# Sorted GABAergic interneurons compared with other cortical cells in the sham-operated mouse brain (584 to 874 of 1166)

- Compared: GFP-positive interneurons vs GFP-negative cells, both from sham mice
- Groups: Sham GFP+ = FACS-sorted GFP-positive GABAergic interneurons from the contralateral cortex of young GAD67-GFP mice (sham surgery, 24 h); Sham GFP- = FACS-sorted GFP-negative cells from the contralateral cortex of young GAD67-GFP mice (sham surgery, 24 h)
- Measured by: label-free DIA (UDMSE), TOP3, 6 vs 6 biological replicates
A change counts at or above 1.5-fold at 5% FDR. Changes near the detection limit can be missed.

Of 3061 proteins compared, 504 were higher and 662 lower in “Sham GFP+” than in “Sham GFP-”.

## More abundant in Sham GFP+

| Gene name | Description | Fold |
| --- | --- | --- |
| Arf2 | ADP-ribosylation factor 2 | 2× |
| Rab6a | Ras-related protein Rab-6A | 2× |
| Nudt21 | Cleavage and polyadenylation specificity factor subunit 5 | 2× |
| Tmem263 | Transmembrane protein 263 | 2× |
| Dnmt1 | DNA (cytosine-5)-methyltransferase 1 | 2× |
| Myef2 | Myelin expression factor 2 | 2× |
| Myh6 | Myosin-6 | 2× |
| Drc7 | Dynein regulatory complex subunit 7 | 2× |
| Sarnp | SAP domain-containing ribonucleoprotein | 2× |
| Emg1 | Ribosomal RNA small subunit methyltransferase NEP1 | 2× |
| Adgb | Androglobin | 2× |
| Ilf3 | Interleukin enhancer-binding factor 3 | 2× |
| Atp6v1f | V-type proton ATPase subunit F | 2× |
| Cirbp | Cold-inducible RNA-binding protein | 2× |
| Matr3 | Matrin-3 | 2× |
| Dnajb7 | DnaJ homolog subfamily B member 7 | 2× |
| Cep170 | Centrosomal protein of 170 kDa | 2× |
| Ncoa5 | Nuclear receptor coactivator 5 | 2× |
| Myh4 | Myosin-4 | 2× |
| Plxna3 | Plexin-A3 | 2× |
| Celsr2 | Cadherin EGF LAG seven-pass G-type receptor 2 | 2× |
| Hsph1 | Heat shock protein 105 kDa | 2× |
| Cfap54 | Cilia- and flagella-associated protein 54 | 2× |
| Cul5 | Cullin-5 | 2× |
| Piezo1 | Piezo-type mechanosensitive ion channel component 1 | 2× |
| Septin11 | Septin-11 | 2× |
| Alyref2 | Aly/REF export factor 2 | 2× |
| Mark3 | MAP/microtubule affinity-regulating kinase 3 | 2× |
| Psmb3 | Proteasome subunit beta type-3 | 2× |
| Mta1 | Metastasis-associated protein MTA1 | 2× |
| Lrpprc | Leucine-rich PPR motif-containing protein, mitochondrial | 2× |
| Pdcd4 | Programmed cell death protein 4 | 2× |
| Dhfr | Dihydrofolate reductase | 2× |
| Chd6 | Chromodomain-helicase-DNA-binding protein 6 | 1.9× |
| Psmd14 | 26S proteasome non-ATPase regulatory subunit 14 | 1.9× |
| Nmral1 | NmrA-like family domain-containing protein 1 | 1.9× |
| Stmn2 | Stathmin-2 | 1.9× |
| Znf512 | Zinc finger protein 512 | 1.9× |
| Pnn | Pinin | 1.9× |
| Otub1 | Ubiquitin thioesterase OTUB1 | 1.9× |
| Ctbp1 | C-terminal-binding protein 1 | 1.9× |
| Pycr1 | Pyrroline-5-carboxylate reductase 1, mitochondrial | 1.9× |
| Rbbp4 | Histone-binding protein RBBP4 | 1.9× |
| Myh7 | Myosin-7 | 1.9× |
| Fam120c | Constitutive coactivator of PPAR-gamma-like protein 2 | 1.9× |
| Rbm14 | RNA-binding protein 14 | 1.9× |
| Sar1a | Small COPII coat GTPase SAR1A | 1.9× |
| Ptbp2 | Polypyrimidine tract-binding protein 2 | 1.9× |
| Prpf4 | U4/U6 small nuclear ribonucleoprotein Prp4 | 1.9× |
| Hnrnpab | Heterogeneous nuclear ribonucleoprotein A/B | 1.9× |
| H1-4 | Histone H1.4 | 1.9× |
| Hnrnpdl | Heterogeneous nuclear ribonucleoprotein D-like | 1.9× |
| Gm2a | Ganglioside GM2 activator | 1.9× |
| Habp4 | Intracellular hyaluronan-binding protein 4 | 1.9× |
| Srsf7 | Serine/arginine-rich splicing factor 7 | 1.9× |
| Gphn | Gephyrin | 1.9× |
| Rab13 | Ras-related protein Rab-13 | 1.9× |
| Crkl | Crk-like protein | 1.9× |
| Casp3 | Caspase-3 | 1.9× |
| Ube2e3 | Ubiquitin-conjugating enzyme E2 E3 | 1.9× |
| Sfpq | Splicing factor, proline- and glutamine-rich | 1.8× |
| Rps28 | Small ribosomal subunit protein eS28 | 1.8× |
| Timeless | Protein timeless homolog | 1.8× |
| Rpsa | Small ribosomal subunit protein uS2 | 1.8× |
| Nudc | Nuclear migration protein nudC | 1.8× |
| Nsun2 | RNA cytosine C(5)-methyltransferase NSUN2 | 1.8× |
| Cdk3 | Cyclin-dependent kinase 3 | 1.8× |
| Atp5mg | ATP synthase F(0) complex subunit g, mitochondrial | 1.8× |
| Smarca4 | SWI/SNF-related matrix-associated actin-dependent regulator of chromatin subfamily A member 4 | 1.8× |
| Acox1 | Peroxisomal acyl-coenzyme A oxidase 1 | 1.8× |
| Atrip | ATR-interacting protein | 1.8× |
| Gpm6a | Neuronal membrane glycoprotein M6-a | 1.8× |
| Jagn1 | Protein jagunal homolog 1 | 1.8× |
| Pcna | Proliferating cell nuclear antigen | 1.8× |
| Ap1b1 | AP-1 complex subunit beta-1 | 1.8× |
| Znf326 | DBIRD complex subunit ZNF326 | 1.8× |
| Exosc8 | Exosome complex component RRP43 | 1.8× |
| Ehmt1 | Histone-lysine N-methyltransferase EHMT1 | 1.8× |
| Ermp1 | Endoplasmic reticulum metallopeptidase 1 | 1.8× |
| Nav3 | Neuron navigator 3 | 1.8× |
| Golga3 | Golgin subfamily A member 3 | 1.8× |
| Srpk1 | SRSF protein kinase 1 | 1.8× |
| Lig1 | DNA ligase 1 | 1.8× |
| Ap3b2 | AP-3 complex subunit beta-2 | 1.8× |
| Spag7 | Sperm-associated antigen 7 | 1.8× |
| Cyb5b | Cytochrome b5 type B | 1.8× |
| Ap1s1 | AP-1 complex subunit sigma-1A | 1.8× |
| Fen1 | Flap endonuclease 1 | 1.8× |
| Ubxn7 | UBX domain-containing protein 7 | 1.8× |
| Baz1b | Tyrosine-protein kinase BAZ1B | 1.8× |
| Ctsh | Pro-cathepsin H | 1.8× |
| Gstp2 | Glutathione S-transferase P 2 | 1.8× |
| Cdca7l | Cell division cycle-associated 7-like protein | 1.8× |
| Arf5 | ADP-ribosylation factor 5 | 1.8× |
| Coro1c | Coronin-1C | 1.8× |
| Scarb2 | Lysosome membrane protein 2 | 1.8× |
| Cog5 | Conserved oligomeric Golgi complex subunit 5 | 1.8× |
| Tmx1 | Thioredoxin-related transmembrane protein 1 | 1.8× |
| Tubb6 | Tubulin beta-6 chain | 1.8× |
| Nedd8 | Ubiquitin-like protein NEDD8 | 1.8× |
| Lars1 | Leucine--tRNA ligase, cytoplasmic | 1.8× |
| Stxbp1 | Syntaxin-binding protein 1 | 1.8× |
| Smarcad1 | SWI/SNF-related matrix-associated actin-dependent regulator of chromatin subfamily A containing DEAD/H box 1 | 1.8× |
| Ube3a | Ubiquitin-protein ligase E3A | 1.8× |
| Sar1b | Small COPII coat GTPase SAR1B | 1.8× |
| Cct5 | T-complex protein 1 subunit epsilon | 1.7× |
| Psmd6 | 26S proteasome non-ATPase regulatory subunit 6 | 1.7× |
| Psmd1 | 26S proteasome non-ATPase regulatory subunit 1 | 1.7× |
| Hspa4l | Heat shock 70 kDa protein 4L | 1.7× |
| Fau | Ubiquitin-like FUBI-ribosomal protein eS30 fusion protein | 1.7× |
| Lzic | Protein LZIC | 1.7× |
| Rtf1 | RNA polymerase-associated protein RTF1 homolog | 1.7× |
| Prkar2b | cAMP-dependent protein kinase type II-beta regulatory subunit | 1.7× |
| Rbm4 | RNA-binding protein 4 | 1.7× |
| Nploc4 | Nuclear protein localization protein 4 homolog | 1.7× |
| Epn2 | Epsin-2 | 1.7× |
| Rpl11 | Large ribosomal subunit protein uL5 | 1.7× |
| Bub3 | Mitotic checkpoint protein BUB3 | 1.7× |
| Abcd3 | ATP-binding cassette sub-family D member 3 | 1.7× |
| Srsf5 | Serine/arginine-rich splicing factor 5 | 1.7× |
| Swi5 | DNA repair protein SWI5 homolog | 1.7× |
| Las1l | Ribosomal biogenesis protein LAS1L | 1.7× |
| Hmgn5 | High mobility group nucleosome-binding domain-containing protein 5 | 1.7× |
| Ppid | Peptidyl-prolyl cis-trans isomerase D | 1.7× |
| Fam98a | Protein FAM98A | 1.7× |
| Hnrnph1 | Heterogeneous nuclear ribonucleoprotein H | 1.7× |
| Uchl3 | Ubiquitin carboxyl-terminal hydrolase isozyme L3 | 1.7× |
| Fasn | Fatty acid synthase | 1.7× |
| Map1a | Microtubule-associated protein 1A | 1.7× |
| Eno2 | Gamma-enolase | 1.7× |
| Rps12 | Small ribosomal subunit protein eS12 | 1.7× |
| Ttll7 | Tubulin polyglutamylase TTLL7 | 1.7× |
| Fkbp3 | Peptidyl-prolyl cis-trans isomerase FKBP3 | 1.7× |
| Rpl18a | Large ribosomal subunit protein eL20 | 1.7× |
| Isoc1 | Isochorismatase domain-containing protein 1 | 1.7× |
| Psmb5 | Proteasome subunit beta type-5 | 1.7× |
| Eif3k | Eukaryotic translation initiation factor 3 subunit K | 1.7× |
| Strn | Striatin | 1.7× |
| Fubp1 | Far upstream element-binding protein 1 | 1.7× |
| Ogt | UDP-N-acetylglucosamine--peptide N-acetylglucosaminyltransferase 110 kDa subunit | 1.7× |
| Hp1bp3 | Heterochromatin protein 1-binding protein 3 | 1.7× |
| Gap43 | Neuromodulin | 1.7× |
| Col6a5 | Collagen alpha-5(VI) chain | 1.7× |
| Gstm6 | Glutathione S-transferase Mu 6 | 1.7× |
| Gsk3b | Glycogen synthase kinase-3 beta | 1.7× |
| Rab7a | Ras-related protein Rab-7a | 1.7× |

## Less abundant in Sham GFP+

| Gene name | Protein name | Fold |
| --- | --- | --- |
| Hebp1 | Heme-binding protein 1 | 2.5× |
| Stat3 | Signal transducer and activator of transcription 3 | 2.5× |
| Glud1 | Glutamate dehydrogenase 1, mitochondrial | 2.5× |
| Uvssa | UV-stimulated scaffold protein A | 2.5× |
| Celsr3 | Cadherin EGF LAG seven-pass G-type receptor 3 | 2.5× |
| Acacb | Acetyl-CoA carboxylase 2 | 2.4× |
| Mapk14 | Mitogen-activated protein kinase 14 | 2.4× |
| Commd3 | COMM domain-containing protein 3 | 2.4× |
| Sh3kbp1 | SH3 domain-containing kinase-binding protein 1 | 2.4× |
| Ldha | L-lactate dehydrogenase A chain | 2.4× |
| Ensa | Alpha-endosulfine | 2.4× |
| Galk2 | N-acetylgalactosamine kinase | 2.4× |
| Ptbp3 | Polypyrimidine tract-binding protein 3 | 2.4× |
| Urb1 | Nucleolar pre-ribosomal-associated protein 1 | 2.4× |
| Ndrg2 | Protein NDRG2 | 2.4× |
| Gusb | Beta-glucuronidase | 2.4× |
| Pygb | Glycogen phosphorylase, brain form | 2.4× |
| Erp29 | Endoplasmic reticulum resident protein 29 | 2.4× |
| Ugp2 | UTP--glucose-1-phosphate uridylyltransferase | 2.4× |
| Actn1 | Alpha-actinin-1 | 2.4× |
| Prkar2a | cAMP-dependent protein kinase type II-alpha regulatory subunit | 2.4× |
| Vim | Vimentin | 2.4× |
| Frmd7 | FERM domain-containing protein 7 | 2.4× |
| Fermt2 | Fermitin family homolog 2 | 2.4× |
| Kpna6 | Importin subunit alpha-7 | 2.4× |
| Tcof1 | Treacle protein | 2.4× |
| Cacna1a | Voltage-dependent P/Q-type calcium channel subunit alpha-1A | 2.4× |
| Capza1 | F-actin-capping protein subunit alpha-1 | 2.4× |
| P4ha1 | Prolyl 4-hydroxylase subunit alpha-1 | 2.4× |
| Lrba | Lipopolysaccharide-responsive and beige-like anchor protein | 2.4× |
| Tpm4 | Tropomyosin alpha-4 chain | 2.4× |
| Slc12a9 | Solute carrier family 12 member 9 | 2.4× |
| Fam50a | Protein FAM50A | 2.4× |
| Atp4a | Potassium-transporting ATPase alpha chain 1 | 2.4× |
| Tor1aip1 | Torsin-1A-interacting protein 1 | 2.3× |
| Pfn1 | Profilin-1 | 2.3× |
| Rsu1 | Ras suppressor protein 1 | 2.3× |
| Rnpep | Aminopeptidase B | 2.3× |
| Dhrs7 | Dehydrogenase/reductase SDR family member 7 | 2.3× |
| Gpx4 | Phospholipid hydroperoxide glutathione peroxidase GPX4 | 2.3× |
| Myo1f | Unconventional myosin-If | 2.3× |
| Arfgef1 | Brefeldin A-inhibited guanine nucleotide-exchange protein 1 | 2.3× |
| Erap1 | Endoplasmic reticulum aminopeptidase 1 | 2.3× |
| Rnf17 | RING finger protein 17 | 2.3× |
| S100b | Protein S100-B | 2.3× |
| Lima1 | LIM domain and actin-binding protein 1 | 2.3× |
| Col12a1 | Collagen alpha-1(XII) chain | 2.3× |
| Rras | Ras-related protein R-Ras | 2.3× |
| Hsdl2 | Hydroxysteroid dehydrogenase-like protein 2 | 2.3× |
| Setx | Probable helicase senataxin | 2.3× |
| Ak2 | Adenylate kinase 2, mitochondrial | 2.3× |
| Idh2 | Isocitrate dehydrogenase [NADP], mitochondrial | 2.3× |
| Rev3l | DNA polymerase zeta catalytic subunit | 2.3× |
| Pdcd6ip | Programmed cell death 6-interacting protein | 2.3× |
| Actn4 | Alpha-actinin-4 | 2.3× |
| Atg2b | Autophagy-related protein 2 homolog B | 2.3× |
| Abat | 4-aminobutyrate aminotransferase, mitochondrial | 2.3× |
| Plxnb2 | Plexin-B2 | 2.2× |
| Tpi1 | Triosephosphate isomerase | 2.2× |
| Myh8 | Myosin-8 | 2.2× |
| Dbnl | Drebrin-like protein | 2.2× |
| Mtarc2 | Mitochondrial amidoxime reducing component 2 | 2.2× |
| Ralb | Ras-related protein Ral-B | 2.2× |
| Hsd17b11 | Estradiol 17-beta-dehydrogenase 11 | 2.2× |
| Q8C3W1 | Uncharacterized protein C1orf198 homolog | 2.2× |
| Gstm5 | Glutathione S-transferase Mu 5 | 2.2× |
| Gns | N-acetylglucosamine-6-sulfatase | 2.2× |
| Fbxo2 | F-box only protein 2 | 2.2× |
| Cyth1 | Cytohesin-1 | 2.2× |
| Myo1b | Unconventional myosin-Ib | 2.2× |
| Clta | Clathrin light chain A | 2.2× |
| Tagln2 | Transgelin-2 | 2.2× |
| Prdx3 | Thioredoxin-dependent peroxide reductase, mitochondrial | 2.2× |
| Epn1 | Epsin-1 | 2.2× |
| Ccdc47 | PAT complex subunit CCDC47 | 2.2× |
| Sumo3 | Small ubiquitin-related modifier 3 | 2.2× |
| Myl6b | Myosin light chain 6B | 2.2× |
| Znf318 | Zinc finger protein 318 | 2.2× |
| Mpi | Mannose-6-phosphate isomerase | 2.2× |
| Colgalt1 | Procollagen galactosyltransferase 1 | 2.1× |
| Acaa2 | 3-ketoacyl-CoA thiolase, mitochondrial | 2.1× |
| Arpc3 | Actin-related protein 2/3 complex subunit 3 | 2.1× |
| Cltc | Clathrin heavy chain 1 | 2.1× |
| Plbd2 | Putative phospholipase B-like 2 | 2.1× |
| Gna13 | Guanine nucleotide-binding protein subunit alpha-13 | 2.1× |
| Pcdh15 | Protocadherin-15 | 2.1× |
| Htra2 | Serine protease HTRA2, mitochondrial | 2.1× |
| Lap3 | Cytosol aminopeptidase | 2.1× |
| Pitpnb | Phosphatidylinositol transfer protein beta isoform | 2.1× |
| Ddx4 | ATP-dependent RNA helicase DDX4 | 2.1× |
| Iars2 | Isoleucine--tRNA ligase, mitochondrial | 2.1× |
| Arf1 | ADP-ribosylation factor 1 | 2.1× |
| Apob | Apolipoprotein B-100 | 2.1× |
| Cdk5rap3 | CDK5 regulatory subunit-associated protein 3 | 2.1× |
| Scamp3 | Secretory carrier-associated membrane protein 3 | 2.1× |
| Psmb8 | Proteasome subunit beta type-8 | 2.1× |
| Usp36 | Ubiquitin carboxyl-terminal hydrolase 36 | 2.1× |
| Rhoa | Transforming protein RhoA | 2.1× |
| Bphl | Serine hydrolase BPHL | 2.1× |
| Crat | Carnitine O-acetyltransferase | 2.1× |
| Dusp3 | Dual specificity protein phosphatase 3 | 2.1× |
| Rragc | Ras-related GTP-binding protein C | 2.1× |
| Coro1b | Coronin-1B | 2.1× |
| Ube2j1 | Ubiquitin-conjugating enzyme E2 J1 | 2.1× |
| Npepl1 | Probable aminopeptidase NPEPL1 | 2.1× |
| Myo1e | Unconventional myosin-Ie | 2.1× |
| Tjp1 | Tight junction protein 1 | 2× |
| Ctnnb1 | Catenin beta-1 | 2× |
| Hmox2 | Heme oxygenase 2 | 2× |
| Naip6 | Baculoviral IAP repeat-containing protein 1f | 2× |
| Snx6 | Sorting nexin-6 | 2× |
| Rab8b | Ras-related protein Rab-8B | 2× |
| Clint1 | Clathrin interactor 1 | 2× |
| Clip1 | CAP-Gly domain-containing linker protein 1 | 2× |
| Maoa | Amine oxidase [flavin-containing] A | 2× |
| Stk3 | Serine/threonine-protein kinase 3 | 2× |
| Ap3b1 | AP-3 complex subunit beta-1 | 2× |
| Arpc4 | Actin-related protein 2/3 complex subunit 4 | 2× |
| Acadl | Long-chain specific acyl-CoA dehydrogenase, mitochondrial | 2× |
| Rap2b | Ras-related protein Rap-2b | 2× |
| Washc2 | WASH complex subunit 2 | 2× |
| Stom | Stomatin | 2× |
| Ndufs2 | NADH dehydrogenase [ubiquinone] iron-sulfur protein 2, mitochondrial | 2× |
| Crot | Peroxisomal carnitine O-octanoyltransferase | 2× |
| Chmp4b | Charged multivesicular body protein 4b | 2× |
| Nudt16 | U8 snoRNA-decapping enzyme | 2× |
| Serpinb6 | Serpin B6 | 2× |
| Snrpd1 | Small nuclear ribonucleoprotein Sm D1 | 2× |
| Pls3 | Plastin-3 | 2× |
| Epdr1 | Mammalian ependymin-related protein 1 | 2× |
| Flna | Filamin-A | 2× |
| Rps6ka3 | Ribosomal protein S6 kinase alpha-3 | 2× |
| Cad | Multifunctional protein CAD | 2× |
| Tgs1 | Trimethylguanosine synthase | 2× |
| Pgd | 6-phosphogluconate dehydrogenase, decarboxylating | 2× |
| Cndp2 | Cytosolic non-specific dipeptidase | 2× |
| Ldhb | L-lactate dehydrogenase B chain | 2× |
| Sh3glb1 | Endophilin-B1 | 2× |
| Stx7 | Syntaxin-7 | 2× |
| Irf2bp2 | Interferon regulatory factor 2-binding protein 2 | 2× |
| Pgm1 | Phosphoglucomutase-1 | 2× |
| Aprt | Adenine phosphoribosyltransferase | 2× |
| Tmed10 | Transmembrane emp24 domain-containing protein 10 | 1.9× |
| Steep1 | STING ER exit protein | 1.9× |
| Ccdc93 | Coiled-coil domain-containing protein 93 | 1.9× |